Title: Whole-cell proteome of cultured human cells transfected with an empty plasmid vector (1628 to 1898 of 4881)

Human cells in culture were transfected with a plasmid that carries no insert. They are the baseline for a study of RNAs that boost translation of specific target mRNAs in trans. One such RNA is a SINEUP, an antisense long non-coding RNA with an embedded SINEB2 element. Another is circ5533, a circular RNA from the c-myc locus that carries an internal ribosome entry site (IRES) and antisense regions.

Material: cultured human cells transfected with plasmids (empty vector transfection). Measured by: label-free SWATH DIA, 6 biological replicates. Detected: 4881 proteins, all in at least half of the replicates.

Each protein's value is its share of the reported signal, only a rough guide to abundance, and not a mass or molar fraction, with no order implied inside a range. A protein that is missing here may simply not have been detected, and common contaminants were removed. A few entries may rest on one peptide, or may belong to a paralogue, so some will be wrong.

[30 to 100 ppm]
Symbol	Accession	Name
AAMP	Q13685	Angio-associated migratory cell protein
ACADS	P16219	Short-chain specific acyl-CoA dehydrogenase, mitochondrial
ACBD3	Q9H3P7	Golgi resident protein GCP60
ACOT13	Q9NPJ3	Acyl-coenzyme A thioesterase 13
ADISSP	Q9GZN8	Adipose-secreted signaling protein
ADRM1	Q16186	Proteasomal ubiquitin receptor ADRM1
AHNAK	Q09666	Neuroblast differentiation-associated protein AHNAK
AKAP1	Q92667	A-kinase anchor protein 1, mitochondrial
ALDH5A1	P51649	Succinate-semialdehyde dehydrogenase, mitochondrial
ANXA4	P09525	Annexin A4
AP2S1	P53680	AP-2 complex subunit sigma
AP3M2	P53677	AP-3 complex subunit mu-2
APOO	Q9BUR5	MICOS complex subunit MIC26
AQR	O60306	RNA helicase aquarius
ARF6	P62330	ADP-ribosylation factor 6
ARHGAP1	Q07960	Rho GTPase-activating protein 1
ARL1	P40616	ADP-ribosylation factor-like protein 1
ARPC5L	Q9BPX5	Actin-related protein 2/3 complex subunit 5-like protein
ATG3	Q9NT62	Ubiquitin-like-conjugating enzyme ATG3
ATP13A1	Q9HD20	Endoplasmic reticulum transmembrane helix translocase
ATP6V0D1	P61421	V-type proton ATPase subunit d 1
BACC1	Q8IXM2	BPTF-associated chromatin complex component 1
BAG2	O95816	BAG family molecular chaperone regulator 2
BCKDHA	P12694	2-oxoisovalerate dehydrogenase subunit alpha, mitochondrial
BLM	P54132	RecQ-like DNA helicase BLM
CAB39	Q9Y376	Calcium-binding protein 39
CADM1	Q9BY67	Cell adhesion molecule 1
CD2AP	Q9Y5K6	CD2-associated protein
CDC27	P30260	Cell division cycle protein 27 homolog
CDC40	O60508	Pre-mRNA-processing factor 17
CDCA8	Q53HL2	Borealin
CDK4	P11802	Cyclin-dependent kinase 4
CDKAL1	Q5VV42	Threonylcarbamoyladenosine tRNA methylthiotransferase
CENPV	Q7Z7K6	Centromere protein V
CFDP1	Q9UEE9	Craniofacial development protein 1
CHAF1B	Q13112	Chromatin assembly factor 1 subunit B
CIRBP	Q14011	Cold-inducible RNA-binding protein
CISD1	Q9NZ45	CDGSH iron-sulfur domain-containing protein 1
CLTB	P09497	Clathrin light chain B
CMAS	Q8NFW8	N-acylneuraminate cytidylyltransferase
CMPK1	P30085	UMP-CMP kinase
CNOT9	Q92600	CCR4-NOT transcription complex subunit 9
COPS5	Q92905	COP9 signalosome complex subunit 5
CPD	O75976	Carboxypeptidase D
CPVL	Q9H3G5	Probable serine carboxypeptidase CPVL
CSTB	P04080	Cystatin-B
CSTF2	P33240	Cleavage stimulation factor subunit 2
CTBP1	Q13363	C-terminal-binding protein 1
CUL4B	Q13620	Cullin-4B
CWC27	Q6UX04	Spliceosome-associated protein CWC27 homolog
DCAF7	P61962	DDB1- and CUL4-associated factor 7
DCPS	Q96C86	m7GpppX diphosphatase
DDI2	Q5TDH0	Protein DDI1 homolog 2
DDX10	Q13206	Probable ATP-dependent RNA helicase DDX10
DDX51	Q8N8A6	ATP-dependent RNA helicase DDX51
DECR1	Q16698	2,4-dienoyl-CoA reductase [(3E)-enoyl-CoA-producing], mitochondrial
DHX36	Q9H2U1	ATP-dependent DNA/RNA helicase DHX36
DHX8	Q14562	ATP-dependent RNA helicase DHX8
DNAJA2	O60884	DnaJ homolog subfamily A member 2
DNAJB11	Q9UBS4	DnaJ homolog subfamily B member 11
DPH5	Q9H2P9	Diphthine methyl ester synthase
DSTN	P60981	Destrin
DYNC1I2	Q13409	Cytoplasmic dynein 1 intermediate chain 2
EBP	Q15125	3-beta-hydroxysteroid-Delta(8),Delta(7)-isomerase
EDC3	Q96F86	Enhancer of mRNA-decapping protein 3
EDF1	O60869	Endothelial differentiation-related factor 1
EEA1	Q15075	Early endosome antigen 1
EEF1E1	O43324	Eukaryotic translation elongation factor 1 epsilon-1
EHD1	Q9H4M9	EH domain-containing protein 1
EIF2S3	P41091	Eukaryotic translation initiation factor 2 subunit 3
EIF4EBP1	Q13541	Eukaryotic translation initiation factor 4E-binding protein 1
ELP3	Q9H9T3	Elongator complex protein 3
ENY2	Q9NPA8	Transcription and mRNA export factor ENY2
EPB41	P11171	Protein 4.1
EXOC7	Q9UPT5	Exocyst complex component 7
F11R	Q9Y624	Junctional adhesion molecule A
FAM98A	Q8NCA5	Protein FAM98A
FAM98B	Q52LJ0	Protein FAM98B
FAR1	Q8WVX9	Fatty acyl-CoA reductase 1
FFAR4	Q5NUL3	Free fatty acid receptor 4
FHOD1	Q9Y613	FH1/FH2 domain-containing protein 1
FIS1	Q9Y3D6	Mitochondrial fission 1 protein
FKBP8	Q14318	Peptidyl-prolyl cis-trans isomerase FKBP8
FXR1	P51114	RNA-binding protein FXR1
GEMIN4	P57678	Gem-associated protein 4
GIGYF2	Q6Y7W6	GRB10-interacting GYF protein 2
GLYR1	Q49A26	Cytokine-like nuclear factor N-PAC
GNA13	Q14344	Guanine nucleotide-binding protein subunit alpha-13
GNPDA1	P46926	Glucosamine-6-phosphate deaminase 1
GORASP2	Q9H8Y8	Golgi reassembly-stacking protein 2
GPKOW	Q92917	G-patch domain and KOW motifs-containing protein
GRB2	P62993	Growth factor receptor-bound protein 2
GRIPAP1	Q4V328	GRIP1-associated protein 1
HBS1L	Q9Y450	HBS1-like protein
HEBP1	Q9NRV9	Heme-binding protein 1
HELLS	Q9NRZ9	Lymphoid-specific helicase
HENMT1	Q5T8I9	Small RNA 2'-O-methyltransferase
HEXA	P06865	Beta-hexosaminidase subunit alpha
HMGN5	P82970	High mobility group nucleosome-binding domain-containing protein 5
HTATSF1	O43719	17S U2 SnRNP complex component HTATSF1
ILVBL	A1L0T0	2-hydroxyacyl-CoA lyase 2
IMPDH1	P20839	Inosine-5'-monophosphate dehydrogenase 1
IPO11	Q9UI26	Importin-11
IQGAP2	Q13576	Ras GTPase-activating-like protein IQGAP2
IWS1	Q96ST2	Protein IWS1 homolog
JPT1	Q9UK76	Jupiter microtubule associated homolog 1
KIFC3	Q9BVG8	Kinesin-like protein KIFC3
KRT8	P05787	Keratin, type II cytoskeletal 8
L2HGDH	Q9H9P8	L-2-hydroxyglutarate dehydrogenase, mitochondrial
LAMTOR1	Q6IAA8	Ragulator complex protein LAMTOR1
LAMTOR2	Q9Y2Q5	Ragulator complex protein LAMTOR2
LLGL1	Q15334	Lethal(2) giant larvae protein homolog 1
LRBA	P50851	Lipopolysaccharide-responsive and beige-like anchor protein
LSM4	Q9Y4Z0	U6 snRNA-associated Sm-like protein LSm4
LSS	P48449	Lanosterol synthase
MBD3	O95983	Methyl-CpG-binding domain protein 3
MCMBP	Q9BTE3	Mini-chromosome maintenance complex-binding protein
MGME1	Q9BQP7	Mitochondrial genome maintenance exonuclease 1
MIA3	Q5JRA6	Transport and Golgi organization protein 1 homolog
MIPEP	Q99797	Mitochondrial intermediate peptidase
MMAB	Q96EY8	Corrinoid adenosyltransferase MMAB
MMS19	Q96T76	MMS19 nucleotide excision repair protein homolog
MMUT	P22033	Methylmalonyl-CoA mutase, mitochondrial
MPDU1	O75352	Mannose-P-dolichol utilization defect 1 protein
MRPL1	Q9BYD6	Large ribosomal subunit protein uL1m
MRPL23	Q16540	Large ribosomal subunit protein uL23m
MRPL24	Q96A35	Large ribosomal subunit protein uL24m
MRPL38	Q96DV4	Large ribosomal subunit protein mL38
MRPL49	Q13405	Large ribosomal subunit protein mL49
MRPS15	P82914	Small ribosomal subunit protein uS15m
MRPS26	Q9BYN8	Small ribosomal subunit protein mS26
MRPS5	P82675	Small ribosomal subunit protein uS5m
MSI2	Q96DH6	RNA-binding protein Musashi homolog 2
MT-ATP6	P00846	ATP synthase F(0) complex subunit a
MYDGF	Q969H8	Myeloid-derived growth factor
MYH11	P35749	Myosin-11
MYO6	Q9UM54	Unconventional myosin-VI
NCDN	Q9UBB6	Neurochondrin
NCOA5	Q9HCD5	Nuclear receptor coactivator 5
NDUFA11	Q86Y39	NADH dehydrogenase [ubiquinone] 1 alpha subcomplex subunit 11
NDUFA6	P56556	NADH dehydrogenase [ubiquinone] 1 alpha subcomplex subunit 6
NDUFB10	O96000	NADH dehydrogenase [ubiquinone] 1 beta subcomplex subunit 10
NGDN	Q8NEJ9	Neuroguidin
NHERF1	O14745	Na(+)/H(+) exchange regulatory cofactor NHE-RF1
NIF3L1	Q9GZT8	NIF3-like protein 1
NIPBL	Q6KC79	Nipped-B-like protein
NIT1	Q86X76	Deaminated glutathione amidase
NLE1	Q9NVX2	Notchless protein homolog 1
NOB1	Q9ULX3	RNA-binding protein NOB1
NOL7	Q9UMY1	U3 small nucleolar RNA-associated protein NOL7
NOL9	Q5SY16	Polynucleotide 5'-hydroxyl-kinase NOL9
NOP14	P78316	Nucleolar protein 14
NOP16	Q9Y3C1	Nucleolar protein 16
NRDC	O43847	Nardilysin
NT5DC1	Q5TFE4	5'-nucleotidase domain-containing protein 1
NUBP2	Q9Y5Y2	Cytosolic Fe-S cluster assembly factor NUBP2
NUP37	Q8NFH4	Nucleoporin Nup37
OSBP	P22059	Oxysterol-binding protein 1
OSBPL8	Q9BZF1	Oxysterol-binding protein-related protein 8
OXA1L	Q15070	Mitochondrial inner membrane protein OXA1L
OXSR1	O95747	Serine/threonine-protein kinase OSR1
P3H1	Q32P28	Prolyl 3-hydroxylase 1
PC	P11498	Pyruvate carboxylase, mitochondrial
PCBP3	P57721	Poly(rC)-binding protein 3
PCNP	Q8WW12	PEST proteolytic signal-containing nuclear protein
PDHX	O00330	Pyruvate dehydrogenase protein X component, mitochondrial
PDXP	Q96GD0	Chronophin
PEF1	Q9UBV8	Peflin
PFDN1	O60925	Prefoldin subunit 1
PFDN4	Q9NQP4	Prefoldin subunit 4
PGM3	O95394	Phosphoacetylglucosamine mutase
PIGS	Q96S52	GPI-anchor transamidase component PIGS
PLAA	Q9Y263	Phospholipase A-2-activating protein
PLCG2	P16885	1-phosphatidylinositol 4,5-bisphosphate phosphodiesterase gamma-2
PLOD2	O00469	Procollagen-lysine,2-oxoglutarate 5-dioxygenase 2
PLS1	Q14651	Plastin-1
PNO1	Q9NRX1	RNA-binding protein PNO1
POFUT1	Q9H488	GDP-fucose protein O-fucosyltransferase 1
POGZ	Q7Z3K3	Pogo transposable element with ZNF domain
POLA2	Q14181	DNA polymerase alpha subunit B
POLD2	P49005	DNA polymerase delta subunit 2
POLR1B	Q9H9Y6	DNA-directed RNA polymerase I subunit RPA2
POLR2E	P19388	DNA-directed RNA polymerases I, II, and III subunit RPABC1
PPIC	P45877	Peptidyl-prolyl cis-trans isomerase C
PPIG	Q13427	Peptidyl-prolyl cis-trans isomerase G
PPIH	O43447	Peptidyl-prolyl cis-trans isomerase H
PPIL1	Q9Y3C6	Peptidyl-prolyl cis-trans isomerase-like 1
PPIL4	Q8WUA2	Peptidyl-prolyl cis-trans isomerase-like 4
PPME1	Q9Y570	Protein phosphatase methylesterase 1
PPP1CA	P62136	Serine/threonine-protein phosphatase PP1-alpha catalytic subunit
PPP1R10	Q96QC0	Serine/threonine-protein phosphatase 1 regulatory subunit 10
PPP1R12A	O14974	Protein phosphatase 1 regulatory subunit 12A
PPP2CA	P67775	Serine/threonine-protein phosphatase 2A catalytic subunit alpha isoform
PRIM2	P49643	DNA primase large subunit
PRKAR1A	P10644	cAMP-dependent protein kinase type I-alpha regulatory subunit
PRPF38A	Q8NAV1	Pre-mRNA-splicing factor 38A
PRPSAP1	Q14558	Phosphoribosyl pyrophosphate synthase-associated protein 1
PRRC1	Q96M27	Protein PRRC1
PRXL2A	Q9BRX8	Peroxiredoxin-like 2A
PTPA	Q15257	Serine/threonine-protein phosphatase 2A activator
PTPN11	Q06124	Tyrosine-protein phosphatase non-receptor type 11
PWP1	Q13610	Periodic tryptophan protein 1 homolog
RAB13	P51153	Ras-related protein Rab-13
RAB6A	P20340	Ras-related protein Rab-6A
RACGAP1	Q9H0H5	Rac GTPase-activating protein 1
RBM12B	Q8IXT5	RNA-binding protein 12B
RBM15	Q96T37	RNA-binding protein 15
RBM4	Q9BWF3	RNA-binding protein 4
RHOT2	Q8IXI1	Mitochondrial Rho GTPase 2
RPC22_HUMAN	Q9Y2S0	Protein POLR1D, isoform 2
RPIA	P49247	Ribose-5-phosphate isomerase
RPL37A	P61513	Large ribosomal subunit protein eL43
RPS6KA3	P51812	Ribosomal protein S6 kinase alpha-3
S100A13	Q99584	Protein S100-A13
SAFB2	Q14151	Scaffold attachment factor B2
SAMHD1	Q9Y3Z3	Deoxynucleoside triphosphate triphosphohydrolase SAMHD1
SBDS	Q9Y3A5	Ribosome maturation protein SBDS
SCARB2	Q14108	Lysosome membrane protein 2
SCML2	Q9UQR0	Sex comb on midleg-like protein 2
SCYL1	Q96KG9	N-terminal kinase-like protein
SENP3	Q9H4L4	Sentrin-specific protease 3
SH3BGRL	O75368	Adapter SH3BGRL
SKIC2	Q15477	Superkiller complex protein 2
SLC25A4	P12235	ADP/ATP translocase 1
SLK	Q9H2G2	STE20-like serine/threonine-protein kinase
SMARCA4	P51532	SWI/SNF-related matrix-associated actin-dependent regulator of chromatin subfamily A member 4
SMS	P52788	Spermine synthase
SNRPA	P09012	U1 small nuclear ribonucleoprotein A
SNRPC	P09234	U1 small nuclear ribonucleoprotein C
SNX12	Q9UMY4	Sorting nexin-12
SNX5	Q9Y5X3	Sorting nexin-5
SPCS3	P61009	Signal peptidase complex subunit 3
SSR3	Q9UNL2	Translocon-associated protein subunit gamma
STUB1	Q9UNE7	E3 ubiquitin-protein ligase CHIP
SUPV3L1	Q8IYB8	ATP-dependent RNA helicase SUPV3L1, mitochondrial
SYNE1	Q8NF91	Nesprin-1
TARBP1	Q13395	tRNA (guanosine(18)-2'-O)-methyltransferase TARBP1
TBC1D13	Q9NVG8	TBC1 domain family member 13
TBCE	Q15813	Tubulin-specific chaperone E
TBRG4	Q969Z0	FAST kinase domain-containing protein 4
TES	Q9UGI8	Testin
TIGAR	Q9NQ88	Fructose-2,6-bisphosphatase TIGAR
TJP1	Q07157	Tight junction protein 1
TM9SF2	Q99805	Transmembrane 9 superfamily member 2
TM9SF3	Q9HD45	Transmembrane 9 superfamily member 3
TMED7	Q9Y3B3	Transmembrane emp24 domain-containing protein 7
TMOD3	Q9NYL9	Tropomodulin-3
TPD52	P55327	Tumor protein D52
TSFM	P43897	Elongation factor Ts, mitochondrial
TST	Q16762	Thiosulfate sulfurtransferase
TTC4	O95801	Tetratricopeptide repeat protein 4
TUBGCP2	Q9BSJ2	Gamma-tubulin complex component 2
TWF1	Q12792	Twinfilin-1
UBE2S	Q16763	Ubiquitin-conjugating enzyme E2 S
UBE2V1	Q13404	Ubiquitin-conjugating enzyme E2 variant 1
UBL4A	P11441	Ubiquitin-like protein 4A
UCK2	Q9BZX2	Uridine-cytidine kinase 2
UFM1	P61960	Ubiquitin-fold modifier 1
UGDH	O60701	UDP-glucose 6-dehydrogenase
UGP2	Q16851	UTP--glucose-1-phosphate uridylyltransferase
URB2	Q14146	Unhealthy ribosome biogenesis protein 2 homolog
UTP15	Q8TED0	U3 small nucleolar RNA-associated protein 15 homolog
VPS4B	O75351	Vacuolar protein sorting-associated protein 4B
WDR46	O15213	WD repeat-containing protein 46
WDR5	P61964	WD repeat-containing protein 5
WDR82	Q6UXN9	WD repeat-containing protein 82
XPO7	Q9UIA9	Exportin-7
YKT6	O15498	Synaptobrevin homolog YKT6
YTHDC2	Q9H6S0	3'-5' RNA helicase YTHDC2
ZNRD2	O60232	Protein ZNRD2
ZYX	Q15942	Zyxin